# PA5120, Secreted protein, Pseudomonas aeruginosa

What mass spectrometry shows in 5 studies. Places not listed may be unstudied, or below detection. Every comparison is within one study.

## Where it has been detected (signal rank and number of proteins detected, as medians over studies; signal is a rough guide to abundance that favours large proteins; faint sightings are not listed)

* cultured cells: #1700 of 3600 (4 studies, 1500 to 2800)
* cultured cells (Pseudomonas aeruginosa with Pseudomonas phage WCHPA-P1): #1800 of 3400 (1 study)
* cultured cells (Pseudomonas aeruginosa with Pseudomonas phage phiKZ): #1800 of 3300 (1 study)